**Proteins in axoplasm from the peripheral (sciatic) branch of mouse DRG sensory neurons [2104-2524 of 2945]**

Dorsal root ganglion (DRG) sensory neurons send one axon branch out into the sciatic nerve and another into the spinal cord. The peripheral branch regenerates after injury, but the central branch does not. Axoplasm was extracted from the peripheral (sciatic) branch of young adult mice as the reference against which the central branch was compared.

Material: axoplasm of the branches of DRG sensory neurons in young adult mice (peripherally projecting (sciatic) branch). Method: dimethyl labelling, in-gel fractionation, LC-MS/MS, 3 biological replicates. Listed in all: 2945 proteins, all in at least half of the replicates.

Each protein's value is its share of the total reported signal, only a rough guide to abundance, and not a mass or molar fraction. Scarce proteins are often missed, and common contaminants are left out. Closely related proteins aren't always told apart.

Gene or accession	Protein name	Share (ppm)	Detected in
Sf3a3	Splicing factor 3A subunit 3	9.9	3/3
Caskin1	Caskin-1	9.9	3/3
Exoc8	Exocyst complex component 8	9.9	2/3
Smad4	Mothers against decapentaplegic homolog 4	9.9	3/3
Arpp19	cAMP-regulated phosphoprotein 19	9.9	3/3
Efemp1	EGF-containing fibulin-like extracellular matrix protein 1	9.9	3/3
Cdk6	Cyclin-dependent kinase 6	9.8	2/3
Pym1	Partner of Y14 and mago	9.8	3/3
Ctsa	Lysosomal protective protein	9.8	3/3
Fbxo7	F-box only protein 7	9.8	3/3
Nudt4	Diphosphoinositol polyphosphate phosphohydrolase 2	9.8	3/3
Nptn	Neuroplastin	9.8	2/3
Septin4	Septin-4	9.8	3/3
App	Amyloid-beta precursor protein	9.7	2/3
Ap3s1	AP-3 complex subunit sigma-1	9.7	3/3
Gnl1	Guanine nucleotide-binding protein-like 1	9.6	3/3
Ppp1cc	Serine/threonine-protein phosphatase PP1-gamma catalytic subunit	9.6	3/3
Hid1	Protein HID1	9.6	2/3
Pdlim7	PDZ and LIM domain protein 7	9.6	2/3
Shoc2	Leucine-rich repeat protein SHOC-2	9.5	3/3
Psme3	Proteasome activator complex subunit 3	9.5	3/3
Cfdp1	Craniofacial development protein 1	9.5	2/3
Atp2a3	Sarcoplasmic/endoplasmic reticulum calcium ATPase 3	9.5	3/3
Wdr54	WD repeat-containing protein 54	9.5	2/3
Tyw5	tRNA wybutosine-synthesizing protein 5	9.5	2/3
Cfap418	Cilia- and flagella-associated protein 418	9.5	3/3
Coro6	Coronin-6	9.4	3/3
Vac14	Protein VAC14 homolog	9.4	3/3
Rpl18	Large ribosomal subunit protein eL18	9.4	2/3
Gk	Glycerol kinase	9.3	3/3
Cd38	ADP-ribosyl cyclase/cyclic ADP-ribose hydrolase 1	9.3	3/3
ENSMUSP00000127193		9.3	3/3
Mlec	Malectin	9.3	3/3
Ube4b	Ubiquitin conjugation factor E4 B	9.3	2/3
Txnl4a	Thioredoxin-like protein 4A	9.3	3/3
H2az2/H2az1	Histone H2A.V	9.3	2/3
Eps15l1	Epidermal growth factor receptor substrate 15-like 1	9.2	2/3
Eif2b5	Translation initiation factor eIF2B subunit epsilon	9.2	2/3
Wipi1	WD repeat domain phosphoinositide-interacting protein 1	9.2	2/3
Dnajc24	DnaJ homolog subfamily C member 24	9.2	3/3
Loxl2	Lysyl oxidase homolog 2	9.1	2/3
Flot2	Flotillin-2	9.1	2/3
Snrnp70	U1 small nuclear ribonucleoprotein 70 kDa	9.1	3/3
B2m	Beta-2-microglobulin	9.1	2/3
Smug1	Single-strand selective monofunctional uracil DNA glycosylase	9.1	2/3
Rpl37a	Large ribosomal subunit protein eL43	9.1	3/3
Trappc2l	Trafficking protein particle complex subunit 2-like protein	9	3/3
Taok1	Serine/threonine-protein kinase TAO1	9	2/3
Sh3kbp1	SH3 domain-containing kinase-binding protein 1	9	3/3
ENSMUSP00000109110		8.9	3/3
Acbd6	Acyl-CoA-binding domain-containing protein 6	8.9	3/3
Hnrnpk	Heterogeneous nuclear ribonucleoprotein K	8.9	2/3
Chchd2	Coiled-coil-helix-coiled-coil-helix domain-containing protein 2	8.9	3/3
Itga5	Integrin alpha-5	8.9	2/3
Mindy3	Ubiquitin carboxyl-terminal hydrolase MINDY-3	8.9	2/3
Inhca	Inhibitor of carbonic anhydrase	8.9	3/3
Rpl36a	Large ribosomal subunit protein eL42	8.9	2/3
Atp1a3	Sodium/potassium-transporting ATPase subunit alpha-3	8.9	2/3
Atp5po	ATP synthase peripheral stalk subunit OSCP, mitochondrial	8.8	3/3
Ifitm3	Interferon-induced transmembrane protein 3	8.8	3/3
Thrsp	Thyroid hormone-inducible hepatic protein	8.8	3/3
Bid	BH3-interacting domain death agonist	8.8	3/3
Upf1	Regulator of nonsense transcripts 1	8.8	2/3
ENSMUSP00000114845		8.8	2/3
Psmg1	Proteasome assembly chaperone 1	8.7	3/3
Prorsd1	Prolyl-tRNA synthetase associated domain-containing protein 1	8.7	3/3
Scrn2	Secernin-2	8.7	3/3
Armc1	Armadillo repeat-containing protein 1	8.7	2/3
Gga3	ADP-ribosylation factor-binding protein GGA3	8.7	2/3
Acap2	Arf-GAP with coiled-coil, ANK repeat and PH domain-containing protein 2	8.7	2/3
Uevld	Ubiquitin-conjugating enzyme E2 variant 3	8.7	2/3
Slk	STE20-like serine/threonine-protein kinase	8.7	2/3
Rpl4	Large ribosomal subunit protein uL4	8.7	3/3
Btf3l4	Transcription factor BTF3 homolog 4	8.7	2/3
Pank4	4'-phosphopantetheine phosphatase	8.6	3/3
Hsd17b12	Very-long-chain 3-oxoacyl-CoA reductase	8.6	3/3
Qprt	Nicotinate-nucleotide pyrophosphorylase [carboxylating]	8.6	2/3
Kif5c	Kinesin heavy chain isoform 5C	8.5	3/3
Gopc	Golgi-associated PDZ and coiled-coil motif-containing protein	8.5	2/3
Vps45	Vacuolar protein sorting-associated protein 45	8.5	2/3
Add3	Gamma-adducin	8.5	2/3
ENSMUSP00000141554		8.5	2/3
Snap25	Synaptosomal-associated protein 25	8.5	3/3
Dym	Dymeclin	8.5	2/3
Plekhf1	Pleckstrin homology domain-containing family F member 1	8.5	3/3
Nek9	Serine/threonine-protein kinase Nek9	8.4	2/3
Mtmr2	Phosphatidylinositol-3,5-bisphosphate 3-phosphatase MTMR2	8.4	2/3
Atl3	Atlastin-3	8.4	2/3
Tprkb	EKC/KEOPS complex subunit Tprkb	8.4	2/3
Hnrnpul1	Heterogeneous nuclear ribonucleoprotein U-like protein 1	8.3	2/3
ENSMUSP00000037324		8.3	2/3
Lsm1	U6 snRNA-associated Sm-like protein LSm1	8.3	3/3
Araf	Serine/threonine-protein kinase A-Raf	8.2	3/3
Tbcel	Tubulin-specific chaperone cofactor E-like protein	8.2	3/3
Ccser2	Serine-rich coiled-coil domain-containing protein 2	8.2	3/3
Hnrnpd	Heterogeneous nuclear ribonucleoprotein D0	8.2	2/3
Rraga/Rragb	Ras-related GTP-binding protein A	8.2	3/3
Birc6	Dual E2 ubiquitin-conjugating enzyme/E3 ubiquitin-protein ligase BIRC6	8.2	2/3
Scin	Scinderin	8.2	2/3
Tkfc	Triokinase/FMN cyclase	8.2	2/3
Snrpc	U1 small nuclear ribonucleoprotein C	8.2	2/3
FAM120A	Constitutive coactivator of PPAR-gamma-like protein 1	8.1	2/3
Tbc1d10a	TBC1 domain family member 10A	8	2/3
Hadhb	Trifunctional enzyme subunit beta, mitochondrial	8	3/3
Nrcam	Neuronal cell adhesion molecule	8	3/3
Becn1	Beclin-1	8	2/3
Ubl7	Ubiquitin-like protein 7	8	2/3
ENSMUSP00000111023		8	3/3
Smyd5	Protein-lysine N-trimethyltransferase SMYD5	7.9	3/3
Osbpl2	Oxysterol-binding protein-related protein 2	7.9	2/3
Myo5a	Unconventional myosin-Va	7.9	3/3
Appl2	DCC-interacting protein 13-beta	7.9	3/3
Cdkn2c	Cyclin-dependent kinase 4 inhibitor C	7.9	2/3
Cfd	Complement factor D	7.8	2/3
Fgl2	Fibroleukin	7.8	2/3
Impdh2	Inosine-5'-monophosphate dehydrogenase 2	7.8	2/3
Gstk1	Glutathione S-transferase kappa 1	7.8	3/3
Lamp2	Lysosome-associated membrane glycoprotein 2	7.8	3/3
Septin3	Neuronal-specific septin-3	7.8	2/3
Clstn1	Calsyntenin-1	7.8	3/3
ENSMUSP00000098247		7.8	2/3
ENSMUSP00000027127		7.7	3/3
ENSMUSP00000018966		7.7	3/3
Tgm2	Protein-glutamine gamma-glutamyltransferase 2	7.7	2/3
Oscp1	Protein OSCP1	7.7	3/3
Ppp6r3	Serine/threonine-protein phosphatase 6 regulatory subunit 3	7.7	2/3
Ccdc22	Coiled-coil domain-containing protein 22	7.6	2/3
Lsp1	Lymphocyte-specific protein 1	7.6	2/3
Sowahc	Ankyrin repeat domain-containing protein SOWAHC	7.6	2/3
Ccs	Copper chaperone for superoxide dismutase	7.6	2/3
Cd55	Complement decay-accelerating factor, GPI-anchored	7.5	2/3
Ctsc	Dipeptidyl peptidase 1	7.5	3/3
ENSMUSP00000006462		7.5	2/3
Palld	Palladin	7.5	2/3
Cdr2l	Cerebellar degeneration-related protein 2-like	7.5	2/3
Pls1	Plastin-1	7.4	3/3
Snrpe	Small nuclear ribonucleoprotein E	7.4	2/3
Rprd1b	Regulation of nuclear pre-mRNA domain-containing protein 1B	7.4	3/3
Acadm	Medium-chain specific acyl-CoA dehydrogenase, mitochondrial	7.4	3/3
Clip2	CAP-Gly domain-containing linker protein 2	7.4	2/3
ENSMUSP00000038048		7.4	3/3
Rab4a	Ras-related protein Rab-4A	7.3	3/3
Ntmt1	N-terminal Xaa-Pro-Lys N-methyltransferase 1	7.3	3/3
Mfge8	Lactadherin	7.3	3/3
Ppih	Peptidyl-prolyl cis-trans isomerase H	7.3	3/3
C8b	Complement component C8 beta chain	7.3	2/3
Commd9	COMM domain-containing protein 9	7.3	3/3
Dbt	Lipoamide acyltransferase component of branched-chain alpha-keto acid dehydrogenase complex, mitochondrial	7.3	2/3
Itgb6	Integrin beta-6	7.2	2/3
Ppp1r12b	Protein phosphatase 1 regulatory subunit 12B	7.2	2/3
Ston1	Stonin-1	7.2	2/3
Xrcc5	X-ray repair cross-complementing protein 5	7.2	2/3
Hsdl2	Hydroxysteroid dehydrogenase-like protein 2	7.2	2/3
ENSMUSP00000110828		7.1	3/3
Dlg4	Disks large homolog 4	7.1	2/3
Ankrd13a	Ankyrin repeat domain-containing protein 13A	7.1	3/3
Selenoo	Protein adenylyltransferase SelO, mitochondrial	7.1	2/3
Wdr18	WD repeat-containing protein 18	7.1	2/3
Arl5a/Arl5b	ADP-ribosylation factor-like protein 5A	7.1	2/3
Plpp3	Phospholipid phosphatase 3	7.1	2/3
Commd3	COMM domain-containing protein 3	7	2/3
Srp9	Signal recognition particle 9 kDa protein	7	2/3
Tbc1d5	TBC1 domain family member 5	7	3/3
ENSMUSP00000124093		7	2/3
Hip1r	Huntingtin-interacting protein 1-related protein	7	2/3
Dock5	Dedicator of cytokinesis protein 5	7	2/3
Ppp3cb	Serine/threonine-protein phosphatase 2B catalytic subunit beta isoform	7	2/3
Ogdh	2-oxoglutarate dehydrogenase complex component E1	7	3/3
ENSMUSP00000106292		7	2/3
Fam107b	Protein FAM107B	7	2/3
Rnf214	RING finger protein 214	6.9	2/3
Hdac6	Protein deacetylase HDAC6	6.9	2/3
Rftn2	Raftlin-2	6.8	2/3
Cap2	Adenylyl cyclase-associated protein 2	6.8	2/3
Csnk1d/Csnk1e	Casein kinase I isoform delta	6.8	2/3
Osbpl9	Oxysterol-binding protein-related protein 9	6.8	2/3
Hmbs	Porphobilinogen deaminase	6.7	2/3
Mturn	Maturin	6.7	2/3
ENSMUSP00000098591		6.7	3/3
F8a1	40-kDa huntingtin-associated protein	6.7	2/3
Abcf2	ATP-binding cassette sub-family F member 2	6.7	2/3
ENSMUSP00000114540		6.7	2/3
Gsta3/Gsta1	Glutathione S-transferase A3	6.7	3/3
Sos1	Son of sevenless homolog 1	6.7	2/3
Camk2b	Calcium/calmodulin-dependent protein kinase type II subunit beta	6.7	2/3
ENSMUSP00000022518		6.7	3/3
Pfas	Phosphoribosylformylglycinamidine synthase	6.7	3/3
ENSMUSP00000027532		6.6	2/3
Rps27a	Ubiquitin-ribosomal protein eS31 fusion protein	6.6	3/3
Iars1	Isoleucine--tRNA ligase, cytoplasmic	6.6	3/3
ENSMUSP00000111339		6.6	3/3
Gys1	Glycogen [starch] synthase, muscle	6.6	2/3
Lancl2	LanC-like protein 2	6.6	2/3
M6pr	Cation-dependent mannose-6-phosphate receptor	6.6	2/3
Tmed9	Transmembrane emp24 domain-containing protein 9	6.6	3/3
Rabgap1	Rab GTPase-activating protein 1	6.6	3/3
Fhip2a	FHF complex subunit HOOK interacting protein 2A	6.5	2/3
ENSMUSP00000034311		6.5	3/3
ENSMUSP00000109357		6.5	2/3
Actn2	Alpha-actinin-2	6.5	3/3
Sf3a1	Splicing factor 3A subunit 1	6.5	2/3
Prkacb	cAMP-dependent protein kinase catalytic subunit beta	6.5	3/3
Enah	Protein enabled homolog	6.5	2/3
Gna12	Guanine nucleotide-binding protein subunit alpha-12	6.5	3/3
Maged1	Melanoma-associated antigen D1	6.5	2/3
ENSMUSP00000063499		6.5	3/3
Numbl	Numb-like protein	6.5	3/3
ENSMUSP00000048765		6.5	3/3
Atp6v0d1	V-type proton ATPase subunit d 1	6.5	3/3
Zfyve21	Zinc finger FYVE domain-containing protein 21	6.4	2/3
Pbdc1	Protein PBDC1	6.4	2/3
Sdhb	Succinate dehydrogenase [ubiquinone] iron-sulfur subunit, mitochondrial	6.4	2/3
Rcn3	Reticulocalbin-3	6.4	2/3
Ppp6r1	Serine/threonine-protein phosphatase 6 regulatory subunit 1	6.4	2/3
Rpl29	Large ribosomal subunit protein eL29	6.3	2/3
Atp5pb	ATP synthase peripheral stalk subunit b, mitochondrial	6.3	2/3
Cutc	Copper homeostasis protein cutC homolog	6.3	2/3
Ak2	Adenylate kinase 2, mitochondrial	6.3	3/3
Sumo3	Small ubiquitin-related modifier 3	6.3	2/3
Tle3	Transducin-like enhancer protein 3	6.3	2/3
Bcap31	B-cell receptor-associated protein 31	6.2	3/3
Eif4e3	Eukaryotic translation initiation factor 4E type 3	6.2	3/3
ENSMUSP00000097065		6.2	3/3
Sypl1	Synaptophysin-like protein 1	6.2	2/3
Set	Protein SET	6.2	3/3
Ago2	Protein argonaute-2	6.2	2/3
Wbp11	WW domain-binding protein 11	6.2	3/3
Zfyve19	Abscission/NoCut checkpoint regulator	6.2	2/3
Fmnl2	Formin-like protein 2	6.2	3/3
ENSMUSP00000109974		6.1	2/3
Acp5	Tartrate-resistant acid phosphatase type 5	6.1	3/3
Prkra	Interferon-inducible double-stranded RNA-dependent protein kinase activator A	6.1	2/3
Smndc1	Survival of motor neuron-related-splicing factor 30	6.1	3/3
Oga	Protein O-GlcNAcase	6.1	2/3
Macrod1	ADP-ribose glycohydrolase MACROD1	6.1	3/3
Eefsec	Selenocysteine-specific elongation factor	6.1	3/3
Washc1	WASH complex subunit 1	6.1	2/3
Stard13	StAR-related lipid transfer protein 13	6.1	3/3
Cisd1	CDGSH iron-sulfur domain-containing protein 1	6	3/3
ENSMUSP00000121161		6	2/3
Sgcb	Beta-sarcoglycan	6	3/3
Flot1	Flotillin-1	6	3/3
Tnks1bp1	182 kDa tankyrase-1-binding protein	6	2/3
L3hypdh	Trans-L-3-hydroxyproline dehydratase	6	2/3
Lrpap1	Alpha-2-macroglobulin receptor-associated protein	6	3/3
ENSMUSP00000112174		6	2/3
Polr2h	DNA-directed RNA polymerases I, II, and III subunit RPABC3	6	3/3
Vps4a	Vacuolar protein sorting-associated protein 4A	5.9	2/3
Mcrip1	Mapk-regulated corepressor-interacting protein 1	5.9	3/3
Dcaf7	DDB1- and CUL4-associated factor 7	5.9	2/3
Ptpdc1	Protein tyrosine phosphatase domain-containing protein 1	5.9	2/3
Lamtor1	Ragulator complex protein LAMTOR1	5.9	2/3
Ppp1r1b	Protein phosphatase 1 regulatory subunit 1B	5.9	2/3
ENSMUSP00000016072		5.9	3/3
Vash1	Tubulinyl-Tyr carboxypeptidase 1	5.9	3/3
Prune2	Protein prune homolog 2	5.8	2/3
Ddx3y	ATP-dependent RNA helicase DDX3Y	5.8	2/3
ENSMUSP00000128645		5.8	3/3
Cstf2	Cleavage stimulation factor subunit 2	5.8	2/3
Nmi	N-myc-interactor	5.8	2/3
Larp1	La-related protein 1	5.8	2/3
ENSMUSP00000008991		5.8	3/3
Rgs3	Regulator of G-protein signaling 3	5.8	2/3
Prkaa1	5'-AMP-activated protein kinase catalytic subunit alpha-1	5.8	2/3
Zfand6	AN1-type zinc finger protein 6	5.8	2/3
ENSMUSP00000024260		5.7	3/3
Reep2	Receptor expression-enhancing protein 2	5.7	3/3
Col6a1	Collagen alpha-1(VI) chain	5.7	2/3
ENSMUSP00000098041		5.7	2/3
Tbc1d13	TBC1 domain family member 13	5.7	2/3
Efnb1	Ephrin-B1	5.6	3/3
Cuedc2	CUE domain-containing protein 2	5.6	2/3
Baiap2	BAR/IMD domain-containing adapter protein 2	5.6	3/3
Myl1	Myosin light chain 1/3, skeletal muscle isoform	5.6	3/3
Cnpy2	Protein canopy homolog 2	5.6	3/3
Rph3a	Rabphilin-3A	5.6	2/3
Sar1b	Small COPII coat GTPase SAR1B	5.6	3/3
Pds5b	Sister chromatid cohesion protein PDS5 homolog B	5.6	3/3
Sumo1	Small ubiquitin-related modifier 1	5.6	2/3
Tmed2	Transmembrane emp24 domain-containing protein 2	5.5	3/3
Ifit1	Antiviral innate immune response effector IFIT1	5.5	2/3
Mtco2	Cytochrome c oxidase subunit 2	5.5	3/3
Mtr	Methionine synthase	5.5	2/3
Snap29	Synaptosomal-associated protein 29	5.5	3/3
ENSMUSP00000020864		5.5	2/3
Ogt	UDP-N-acetylglucosamine--peptide N-acetylglucosaminyltransferase 110 kDa subunit	5.5	2/3
Wnk1	Serine/threonine-protein kinase WNK1	5.4	2/3
Nisch	Nischarin	5.4	2/3
ENSMUSP00000039632		5.4	2/3
ENSMUSP00000107513		5.4	2/3
Mthfr	Methylenetetrahydrofolate reductase (NADPH)	5.4	2/3
ENSMUSP00000134280		5.4	2/3
Plin4	Perilipin-4	5.4	3/3
Rnf25	E3 ubiquitin-protein ligase RNF25	5.4	2/3
Unc119b	Protein unc-119 homolog B	5.4	3/3
Kyat1	Kynurenine--oxoglutarate transaminase 1	5.4	2/3
Ipo4	Importin-4	5.4	2/3
Atp5f1d	ATP synthase F(1) complex subunit delta, mitochondrial	5.4	2/3
Nsun2	RNA cytosine C(5)-methyltransferase NSUN2	5.3	2/3
Hspa9	Stress-70 protein, mitochondrial	5.3	3/3
Cog5	Conserved oligomeric Golgi complex subunit 5	5.3	2/3
Tmem109	Voltage-gated monoatomic cation channel TMEM109	5.3	3/3
Ccz1	Vacuolar fusion protein CCZ1 homolog	5.3	2/3
Hnrnpll	Heterogeneous nuclear ribonucleoprotein L-like	5.3	2/3
Il1rap	Interleukin-1 receptor accessory protein	5.3	2/3
ENSMUSP00000104778		5.2	2/3
ENSMUSP00000075233		5.2	2/3
ENSMUSP00000117160		5.2	3/3
Ahsa2	Activator of 90 kDa heat shock protein ATPase homolog 2	5.2	2/3
Ensa	Alpha-endosulfine	5.2	2/3
ENSMUSP00000002625		5.2	3/3
Nubp1	Cytosolic Fe-S cluster assembly factor NUBP1	5.1	2/3
ENSMUSP00000062528		5.1	2/3
Csrp3	Cysteine and glycine-rich protein 3	5.1	2/3
Wdr45	WD repeat domain phosphoinositide-interacting protein 4	5.1	2/3
Nudcd2	NudC domain-containing protein 2	5.1	2/3
Cpne8/Cpne5	Copine-8	5.1	3/3
Scpep1	Retinoid-inducible serine carboxypeptidase	5.1	2/3
Dnajc6	Auxilin	5.1	2/3
Elp1	Elongator complex protein 1	5.1	2/3
Zfand2b	AN1-type zinc finger protein 2B	5.1	2/3
Capn5	Calpain-5	5.1	3/3
Bax	Apoptosis regulator BAX	5.1	2/3
Hcls1	Hematopoietic lineage cell-specific protein	5	2/3
Elp2	Elongator complex protein 2	5	3/3
Srp14	Signal recognition particle 14 kDa protein	5	2/3
Copz2	Coatomer subunit zeta-2	5	2/3
Rap1gap	Rap1 GTPase-activating protein 1	5	2/3
Cltb	Clathrin light chain B	5	3/3
Hepacam	Hepatic and glial cell adhesion molecule	5	2/3
Pak3	Serine/threonine-protein kinase PAK 3	5	2/3
Sdha	Succinate dehydrogenase [ubiquinone] flavoprotein subunit, mitochondrial	5	2/3
Iscu	Iron-sulfur cluster assembly enzyme ISCU	5	3/3
ENSMUSP00000004201		5	2/3
Rps6ka5	Ribosomal protein S6 kinase alpha-5	5	2/3
Ppm1g	Protein phosphatase 1G	5	2/3
Crispld2	Cysteine-rich secretory protein LCCL domain-containing 2	5	2/3
Rps27	Small ribosomal subunit protein eS27	4.9	2/3
Tbc1d10b	TBC1 domain family member 10B	4.9	2/3
Lsm12	Protein LSM12	4.9	2/3
Exoc2	Exocyst complex component 2	4.9	3/3
Yap1	Transcriptional coactivator YAP1	4.9	2/3
Ap3b2	AP-3 complex subunit beta-2	4.9	2/3
Hectd3	E3 ubiquitin-protein ligase HECTD3	4.9	2/3
Smap2	Stromal membrane-associated protein 2	4.8	2/3
Mycbp	c-Myc-binding protein	4.8	2/3
Chp1	Calcineurin B homologous protein 1	4.8	3/3
Szrd1	SUZ RNA-binding domain-containing	4.8	2/3
ENSMUSP00000049541		4.8	3/3
Serhl	Serine hydrolase-like protein	4.8	3/3
Dhrs4	Dehydrogenase/reductase SDR family member 4	4.7	2/3
Chad	Chondroadherin	4.7	3/3
Hlcs	Biotin--protein ligase	4.7	2/3
Usp47	Ubiquitin carboxyl-terminal hydrolase 47	4.7	2/3
ENSMUSP00000025890		4.7	3/3
Uprt	Uracil phosphoribosyltransferase homolog	4.7	2/3
Nfia	Nuclear factor 1 A-type	4.7	2/3
Igf2bp2	Insulin-like growth factor 2 mRNA-binding protein 2	4.7	2/3
Casp3	Caspase-3	4.7	2/3
Atxn3	Ataxin-3	4.7	3/3
Adi1	Acireductone dioxygenase	4.7	2/3
Limd1	LIM domain-containing protein 1	4.7	2/3
Thnsl2	Threonine synthase-like 2	4.6	2/3
ENSMUSP00000125309		4.6	2/3
Myl2	Myosin regulatory light chain 2, ventricular/cardiac muscle isoform	4.6	2/3
Usp46	Ubiquitin carboxyl-terminal hydrolase 46	4.6	2/3
Exosc4	Exosome complex component RRP41	4.6	3/3
ENSMUSP00000097968		4.6	2/3
Elmo1	Engulfment and cell motility protein 1	4.6	2/3
Loxl3	Lysyl oxidase homolog 3	4.5	2/3
Rbsn	Rabenosyn-5	4.5	3/3
Mbnl1	Muscleblind-like protein 1	4.5	2/3
Get4	Golgi to ER traffic protein 4 homolog	4.5	3/3
Podn	Podocan	4.5	2/3
Ube2q1	Ubiquitin-conjugating enzyme E2 Q1	4.5	3/3
Sqstm1	Sequestosome-1	4.5	3/3
Gstm7	Glutathione S-transferase Mu 7	4.4	2/3
Ncbp1	Nuclear cap-binding protein subunit 1	4.4	2/3
Col3a1	Collagen alpha-1(III) chain	4.4	3/3
Igkv12-41	Immunoglobulin kappa chain variable 12-41	4.4	2/3
ENSMUSP00000002881		4.4	3/3
Cldn1	Claudin-1	4.4	3/3
ENSMUSP00000107620		4.3	3/3
Rpia	Ribose-5-phosphate isomerase	4.3	3/3
ENSMUSP00000100104		4.3	2/3
H2-Ab1	H-2 class II histocompatibility antigen, A beta chain	4.3	3/3
Lrrc20	Leucine-rich repeat-containing protein 20	4.3	2/3
Bcl2l1	Bcl-2-like protein 1	4.3	2/3
ENSMUSP00000046340		4.2	3/3
Znf330	Zinc finger protein 330	4.2	2/3
Ddost	Dolichyl-diphosphooligosaccharide--protein glycosyltransferase 48 kDa subunit	4.2	2/3
ENSMUSP00000065271		4.2	2/3
Kif3a	Kinesin-like protein KIF3A	4.2	2/3
Ankrd13d	Ankyrin repeat domain-containing protein 13D	4.2	2/3
ENSMUSP00000020904		4.2	3/3
Map7d1	MAP7 domain-containing protein 1	4.2	2/3
Gspt2	Eukaryotic peptide chain release factor GTP-binding subunit ERF3B	4.2	2/3
Evl	Ena/VASP-like protein	4.1	2/3
Pou2f1	POU domain, class 2, transcription factor 1	4.1	2/3
Mapk8ip3	C-Jun-amino-terminal kinase-interacting protein 3	4.1	2/3
Srl	Sarcalumenin	4.1	2/3
Strip1/Strip2	Striatin-interacting protein 1	4.1	2/3
Akt1s1	Proline-rich AKT1 substrate 1	4.1	2/3
Cbfb	Core-binding factor subunit beta	4.1	2/3
Ciao2b	Cytosolic iron-sulfur assembly component 2B	4.1	3/3
Mapkapk2	MAP kinase-activated protein kinase 2	4.1	2/3
Smarcc2	SWI/SNF complex subunit SMARCC2	4.1	3/3
ENSMUSP00000020174		4	3/3
Atg16l1	Autophagy-related protein 16-1	4	2/3
Gnpnat1	Glucosamine 6-phosphate N-acetyltransferase	4	3/3
Tdrp	Testis development-related protein	4	3/3
Inpp5a	Inositol polyphosphate-5-phosphatase A	4	2/3
Atp5pd	ATP synthase peripheral stalk subunit d, mitochondrial	4	2/3
Wdfy2	WD repeat and FYVE domain-containing protein 2	4	2/3
Coro2a	Coronin-2A	4	3/3
Rbck1	RanBP-type and C3HC4-type zinc finger-containing protein 1	4	2/3
Fbn1	Fibrillin-1	4	2/3
ENSMUSP00000018909		4	2/3
ENSMUSP00000112137		4	2/3
Idh2	Isocitrate dehydrogenase [NADP], mitochondrial	3.9	3/3
ENSMUSP00000043660		3.9	3/3